Title: Fjoh_4167, alcohol dehydrogenase, Flavobacterium johnsoniae [A5FC99]

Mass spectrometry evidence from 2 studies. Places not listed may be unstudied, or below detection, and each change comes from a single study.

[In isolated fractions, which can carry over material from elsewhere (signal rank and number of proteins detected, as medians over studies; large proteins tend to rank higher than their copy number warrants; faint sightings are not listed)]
• cultured cells, outer membrane  rank 190 of 1800 (1 study)
• cultured cells, soluble fraction  rank 250 of 2400 (1 study)
• cultured cells, culture medium  rank 250 of 1200 (1 study)